## Cytochrome b-c1 complex subunit Rieske, mitochondrial (LOC700087), Macaca mulatta

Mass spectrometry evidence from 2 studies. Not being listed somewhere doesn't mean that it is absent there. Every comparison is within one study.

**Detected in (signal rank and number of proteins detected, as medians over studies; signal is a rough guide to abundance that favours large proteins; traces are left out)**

- primary visual cortex [#130 of 1200 (1 study)]
- entorhinal cortex [#200 of 1300 (1 study)]

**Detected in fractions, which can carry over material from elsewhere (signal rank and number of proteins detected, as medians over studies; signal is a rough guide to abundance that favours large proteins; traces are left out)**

- prefrontal cortex, heat-stable fraction [#130 of 1200 (1 study)]